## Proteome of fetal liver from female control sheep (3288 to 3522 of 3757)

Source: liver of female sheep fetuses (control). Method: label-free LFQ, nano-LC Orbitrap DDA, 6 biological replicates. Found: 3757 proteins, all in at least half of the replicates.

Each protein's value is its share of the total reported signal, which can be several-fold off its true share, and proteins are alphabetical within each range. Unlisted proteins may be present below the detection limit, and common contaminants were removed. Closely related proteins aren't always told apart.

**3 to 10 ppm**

| gene | protein | matched species |
| --- | --- | --- |
| A0A286ZVQ6 | Uncharacterized protein | Sus scrofa |
| ACOX3 | Acyl-coenzyme A oxidase | Bos taurus |
| ACSF3 | Acyl-CoA synthetase family member 3 | Sus scrofa |
| ACSL5 | Acyl-CoA synthetase long-chain family member 5 | Bos taurus |
| Apaf-1 | Apoptotic protease-activating factor 1 | Capra hircus |
| ARFIP1 | Uncharacterized protein | Sus scrofa |
| ARMC8 | Armadillo repeat-containing protein 8 | Bos taurus |
| ASF1B | Histone chaperone ASF1B | Bos taurus |
| BREH1 | Carboxylic ester hydrolase | Bos taurus |
| BSDC1 | BSD domain-containing protein 1 | Bos taurus |
| C1R | Complement C1r | Ovis aries |
| C6orf132 | Chromosome 6 open reading frame 132 | Sus scrofa |
| CC2D1A | Coiled-coil and C2 domain containing 1A | Ovis aries |
| CC2D1B | Coiled-coil and C2 domain containing 1B | Ovis aries |
| CCDC93 | Coiled-coil domain containing 93 | Bos taurus |
| CHID1 | Chitinase domain containing 1 | Ovis aries |
| COMMD5 | COMM domain containing 5 | Ovis aries |
| COQ5 | 2-methoxy-6-polyprenyl-1,4-benzoquinol methylase, mitochondrial | Bos taurus |
| CPEB4 | CPEB4 protein | Bos taurus |
| CRYL1 | Crystallin lambda 1 | Ovis aries |
| CSK | Tyrosine-protein kinase | Sus scrofa |
| CXXC5 | CXXC-type zinc finger protein 5 | Bos taurus |
| DCPS | m7GpppX diphosphatase | Bos taurus |
| DCSTAMP | Dendrocyte expressed seven transmembrane protein | Bos taurus |
| DNPH1 | 2-deoxynucleoside 5-phosphate N-hydrolase 1 | Ovis aries |
| DSC2 | Desmocollin 2 | Ovis aries |
| EMC2 | ER membrane protein complex subunit 2 | Bos taurus |
| ERMP1 | Endoplasmic reticulum metallopeptidase 1 | Ovis aries |
| F7CZQ1 | Uncharacterized protein | Equus caballus |
| FAM129A | Family with sequence similarity 129 member A | Ovis aries |
| FGD2 | FYVE, RhoGEF and PH domain containing 2 | Ovis aries |
| GABARAPL2 | Gamma-aminobutyric acid receptor-associated protein-like 2 | Bos taurus |
| GK5 | Glycerol kinase 5 (putative) | Ovis aries |
| GLB1L | Galactosidase beta 1 like | Sus scrofa |
| GNA13 | G protein subunit alpha 13 | Sus scrofa |
| GOLT1B | Vesicle transport protein GOT1B | Bos taurus |
| GPR182 | G protein-coupled receptor 182 | Equus caballus |
| GPX4 | Phospholipid hydroperoxide glutathione peroxidase | Sus scrofa |
| GRK2 | Beta-adrenergic receptor kinase 1 | Bos taurus |
| GUCY2F | Guanylate cyclase | Ovis aries |
| HDGFRP3 | HDGF like 3 | Bos taurus |
| HM13 | Histocompatibility minor 13 | Bos taurus |
| HS1BP3 | HCLS1 binding protein 3 | Bos taurus |
| HSPA6 | Heat shock 70kDa protein 6 (HSP70B) | Sus scrofa |
| HSPB6 | Heat shock protein family B (small) member 6 | Bos taurus |
| HTRA2 | Serine protease HTRA2, mitochondrial | Bos taurus |
| IFITM3 | Interferon-induced transmembrane protein 3 | Capra hircus |
| ITGA1 | Integrin subunit alpha 1 | Ovis aries |
| KCNJ6 | Potassium voltage-gated channel subfamily J member 6 | Sus scrofa |
| KIAA1217 | KIAA1217 | Equus caballus |
| KIF23 | Kinesin-like protein | Bos taurus |
| L3HYPDH | Trans-L-3-hydroxyproline dehydratase | Bos taurus |
| LIPN | Lipase | Bos taurus |
| LOC100051301 | Uncharacterized protein | Equus caballus |
| LOC100062566 | Actin like 11 | Equus caballus |
| LOC100064919 | Uricase | Equus caballus |
| LOC101107508 | Uncharacterized protein | Ovis aries |
| LOC101107809 | Uncharacterized protein | Ovis aries |
| LOC101118441 | Uncharacterized protein | Ovis aries |
| LOC101122400 | Uncharacterized protein | Ovis aries |
| LOC102162486 | Luc7-like protein | Bos taurus |
| MCRIP1 | MAPK regulated corepressor interacting protein 1 | Ovis aries |
| MLIP | Muscular LMNA interacting protein | Ovis aries |
| MOGS | Mannosyl-oligosaccharide glucosidase | Equus caballus |
| MRPL27 | Large ribosomal subunit protein bL27m | Bos taurus |
| MSRA | Methionine sulfoxide reductase A | Ovis aries |
| MT-CO1 | Cytochrome c oxidase subunit 1 | Ovis aries |
| MYO1D | Unconventional myosin-Id | Bos taurus |
| NCF1 | Neutrophil cytosolic factor 1 | Ovis aries |
| NEBL | Nebulette | Sus scrofa |
| NHLRC3 | NHL repeat containing 3 | Bos taurus |
| NQO2 | N-ribosyldihydronicotinamide:quinone reductase 2 | Equus caballus |
| NRDC | Nardilysin convertase | Ovis aries |
| NUP50 | Nucleoporin 50 | Ovis aries |
| PALLD | Palladin, cytoskeletal associated protein | Ovis aries |
| PCTP | Phosphatidylcholine transfer protein | Bos taurus |
| PEMT | Phosphatidylethanolamine N-methyltransferase | Bos taurus |
| PHKA2 | Phosphorylase b kinase regulatory subunit | Sus scrofa |
| PKLR | Pyruvate kinase | Bos taurus |
| POLR2C | DNA-directed RNA polymerase II subunit RPB3 | Bos taurus |
| PPFIBP2 | PPFIA binding protein 2 | Ovis aries |
| PRAME | Uncharacterized protein | Bos taurus |
| PRIM2 | DNA primase large subunit | Ovis aries |
| PRPF4B | Pre-mRNA processing factor 4B | Sus scrofa |
| PTOV1 | Prostate tumor-overexpressed gene 1 protein homolog | Bos taurus |
| RB1 | RB transcriptional corepressor 1 | Bos taurus |
| RBMS1 | RNA-binding motif, single-stranded-interacting protein 1 | Bos taurus |
| RIC8A | Chaperone Ric-8A | Bos taurus |
| RNF170 | Ring finger protein 170 | Equus caballus |
| SAAL1 | Serum amyloid A like 1 | Bos taurus |
| SART1 | SART1, U4/U6.U5 tri-snRNP-associated protein 1 | Ovis aries |
| SCRN2 | Secernin 2 | Ovis aries |
| SEC16B | Protein transport protein sec16 | Ovis aries |
| SELENOO | Uncharacterized protein | Bos taurus |
| SFXN3 | Sideroflexin | Sus scrofa |
| SIRT2 | SIRT2 protein | Bos taurus |
| SLC29A1 | Solute carrier family 29 member 1 | Capra hircus |
| SLC4A1AP | Solute carrier family 4 member 1 adaptor protein | Ovis aries |
| STX12 | STX12 protein | Bos taurus |
| SZRD1 | SUZ RNA-binding domain-containing | Bos taurus |
| TKFC | Triokinase/FMN cyclase | Bos taurus |
| TNC | Tenascin C | Ovis aries |
| TNPO3 | Transportin 3 | Bos taurus |
| TNS1 | Tensin 1 | Ovis aries |
| TRAP1 | Uncharacterized protein | Sus scrofa |
| TTC39C | Tetratricopeptide repeat domain 39C | Ovis aries |
| UBE2Z | Ubiquitin conjugating enzyme E2 Z | Equus caballus |
| UBE4A | Ubiquitination factor E4A | Equus caballus |
| USP29 | Ubiquitin specific peptidase 29 | Ovis aries |
| VPS25 | Vacuolar protein sorting 25 homolog | Sus scrofa |
| VPS51 | VPS51, GARP complex subunit | Equus caballus |
| VWA5A | von Willebrand factor A domain containing 5A | Bos taurus |
| W5NW53 | Uncharacterized protein | Ovis aries |
| W5Q082 | Uncharacterized protein | Ovis aries |
| YKT6 | Synaptobrevin homolog YKT6 | Bos taurus |

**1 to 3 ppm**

| gene | protein | organism |
| --- | --- | --- |
| ADA | Adenosine deaminase | Ovis aries |
| ADO | 2-aminoethanethiol dioxygenase | Bos taurus |
| AGFG2 | Uncharacterized protein | Bos taurus |
| AGPS | Alkylglycerone-phosphate synthase | Sus scrofa |
| AK1 | Adenylate kinase isoenzyme 1 | Bos taurus |
| ANKMY2 | Ankyrin repeat and MYND domain containing 2 | Ovis aries |
| ANO6 | Anoctamin | Ovis aries |
| ANPEP | Aminopeptidase | Ovis aries |
| ARHGAP17 | Rho GTPase activating protein 17 | Bos taurus |
| ARHGEF10L | Rho guanine nucleotide exchange factor 10 like | Equus caballus |
| ARID3A | AT-rich interaction domain 3A | Bos taurus |
| ARRDC4 | Arrestin domain containing 4 | Ovis aries |
| BABAM1 | BRISC and BRCA1-A complex member 1 | Bos taurus |
| BASP1 | Brain acid soluble protein 1 | Bos taurus |
| bcnt | Bcnt protein | Capra hircus |
| BRCC3 | BRCA1/BRCA2-containing complex subunit 3 | Equus caballus |
| BZW2 | Basic leucine zipper and W2 domains 2 | Ovis aries |
| C1QB | Complement C1q B chain | Ovis aries |
| C4BPA | Complement component 4 binding protein alpha | Ovis aries |
| CAP2 | Adenylyl cyclase-associated protein | Ovis aries |
| CAPN5 | Calpain 5 | Ovis aries |
| CASP6 | Caspase-6 | Bos taurus |
| CD302 | CD302 antigen | Bos taurus |
| CEPT1 | Choline/ethanolamine phosphotransferase 1 | Bos taurus |
| COL5A2 | Collagen type V alpha 2 chain | Ovis aries |
| CSRP2 | Cysteine-rich protein | Sus scrofa |
| CYP1A2 | Cytochrome P450 | Ovis aries |
| CYP2C18 | Cytochrome P450, family 2, subfamily C, polypeptide 18 | Bos taurus |
| DCTPP1 | dCTP pyrophosphatase 1 | Bos taurus |
| EIF2B5 | Eukaryotic translation initiation factor 2B subunit epsilon | Equus caballus |
| EMC3 | ER membrane protein complex subunit 3 | Bos taurus |
| EPDR1 | Mammalian ependymin-related protein 1 | Bos taurus |
| ERICH5 | Glutamate rich 5 | Ovis aries |
| ERLIN1 | Erlin-1 | Capra hircus |
| EVL | Uncharacterized protein | Sus scrofa |
| FAM62A | Extended synaptotagmin 1 | Bos taurus |
| FARS2 | Phenylalanyl-tRNA synthetase 2, mitochondrial | Bos taurus |
| FDFT1 | Squalene synthase | Bos taurus |
| FUBP3 | Far upstream element binding protein 3 | Sus scrofa |
| G3MXV4 | Uncharacterized protein | Bos taurus |
| GABARAPL1/GABARAP | Gamma-aminobutyric acid receptor-associated protein-like 1 | Bos taurus |
| gag-pro-pol | Gag-pro-pol polyprotein | Bovine leukemia virus |
| GCDH | Glutaryl-CoA dehydrogenase, mitochondrial | Bos taurus |
| GID8 | Glucose-induced degradation protein 8 homolog | Bos taurus |
| GPN3 | GPN-loop GTPase 3 | Bos taurus |
| HCLS1 | Hematopoietic cell-specific Lyn substrate 1 | Bos taurus |
| HMOX2 | Heme oxygenase (Decycling) 2 | Bos taurus |
| ICAM2 | Uncharacterized protein | Ovis aries |
| IMPDH1 | Inosine-5-monophosphate dehydrogenase | Equus caballus |
| INPP5F | Inositol polyphosphate-5-phosphatase F | Ovis aries |
| KANK2 | KN motif and ankyrin repeat domains 2 | Ovis aries |
| LCP2 | Lymphocyte cytosolic protein 2 | Ovis aries |
| LDHD | Lactate dehydrogenase D | Bos taurus |
| LOC101110134 | Uncharacterized protein | Ovis aries |
| LOC101119588 | Uncharacterized protein | Ovis aries |
| LOC101122819 | Uncharacterized protein | Ovis aries |
| LOC616332 | LOC616332 protein | Sus scrofa |
| LRRC47 | LRRC47 protein | Bos taurus |
| LRRFIP1 | LRR binding FLII interacting protein 1 | Ovis aries |
| LSM6 | Uncharacterized protein | Bos taurus |
| MAPK15 | Mitogen-activated protein kinase | Sus scrofa |
| mpugt1A6 | UDP-glucuronosyltransferase | Sus scrofa |
| MRPL21 | Large ribosomal subunit protein bL21m | Bos taurus |
| MRPS6 | Mitochondrial ribosomal protein S6 | Ovis aries |
| MST1 | Hepatocyte growth factor-like protein | Bos taurus |
| MVD | Diphosphomevalonate decarboxylase | Bos taurus |
| NAGLU | N-acetyl-alpha-glucosaminidase | Bos taurus |
| NCOA5 | Nuclear receptor coactivator 5 | Equus caballus |
| NEK10 | Uncharacterized protein | Ovis aries |
| NFIA | Nuclear factor 1 | Bos taurus |
| NIPSNAP2 | Nipsnap homolog 2 | Equus caballus |
| NT5DC2 | 5-nucleotidase domain containing 2 | Bos taurus |
| NUDCD3 | NudC domain containing 3 | Bos taurus |
| NUDT17 | m7GpppN-mRNA hydrolase NUDT17 | Bos taurus |
| NUP54 | Uncharacterized protein | Sus scrofa |
| NUP88 | Nucleoporin 88 | Ovis aries |
| OCIAD2 | OCIA domain-containing protein 2 | Bos taurus |
| PELP1 | Proline, glutamate and leucine rich protein 1 | Ovis aries |
| PHKA2 | Phosphorylase b kinase regulatory subunit | Ovis aries |
| PIN4 | Peptidyl-prolyl cis-trans isomerase NIMA-interacting 4 | Bos taurus |
| PLCL2 | Phosphoinositide phospholipase C | Ovis aries |
| PML | Promyelocytic leukemia | Ovis aries |
| POFUT1 | Protein O-fucosyltransferase 1 | Ovis aries |
| pol | Pol polyprotein | Ovine maedi visna related virus |
| PPBP | C-X-C motif chemokine | Bos taurus |
| PPP6R1 | Protein phosphatase 6 regulatory subunit 1 | Ovis aries |
| PRRC2A | Proline rich coiled-coil 2A | Ovis aries |
| PTGIS | Prostaglandin I2 synthase | Ovis aries |
| Q6IED6 | Putative 6-16 protein | Ovis aries |
| RAB5B | RAB5B, member RAS oncogene family | Equus caballus |
| RAB5C | Ras-related protein Rab-5C | Bos taurus |
| RABL6 | Rab-like protein 6 | Bos taurus |
| RAD21 | RAD21 cohesin complex component | Sus scrofa |
| REXO2 | Oligoribonuclease, mitochondrial | Bos taurus |
| RPL22L1 | 60S ribosomal protein L22-like 1 | Bos taurus |
| RPS26 | 40S ribosomal protein S26 | Ovis aries |
| SAP18 | Histone deacetylase complex subunit SAP18 | Bos taurus |
| SELENOT | Thioredoxin reductase-like selenoprotein T | Bos taurus |
| SERPINA10 | Serpin family A member 10 | Ovis aries |
| SLA-2 | MHC class I antigen | Sus scrofa |
| SLC35D1 | Solute carrier family 35 member D2-like protein | Bos taurus |
| SLC9A9 | Sodium/hydrogen exchanger | Ovis aries |
| SLITRK4 | SLIT and NTRK like family member 4 | Sus scrofa |
| SNX4 | Sorting nexin-4 | Bos taurus |
| SOWAHC | Sosondowah ankyrin repeat domain family member C | Ovis aries |
| SRPK1 | SRSF protein kinase 1 | Bos taurus |
| STAP2 | Signal transducing adaptor family member 2 | Ovis aries |
| STEAP3 | Uncharacterized protein | Bos taurus |
| STX5 | Syntaxin-5 | Bos taurus |
| SUMO1 | Small ubiquitin-related modifier 1 | Bos taurus |
| TBCE | Tubulin folding cofactor E | Ovis aries |
| TERF2IP | Uncharacterized protein | Sus scrofa |
| TRPM2 | Transient receptor potential cation channel subfamily M member 2 | Ovis aries |
| U2SURP | U2 snRNP associated SURP domain containing | Equus caballus |
| UBXN6 | UBX domain protein 6 | Ovis aries |
| W5PJT9 | Uncharacterized protein | Ovis aries |
| W5QB30 | Uncharacterized protein | Ovis aries |
| WDR44 | WD repeat-containing protein 44 | Bos taurus |
| XPNPEP2 | X-prolyl aminopeptidase 2 | Ovis aries |
| ZFPL1 | Zinc finger protein-like 1 | Bos taurus |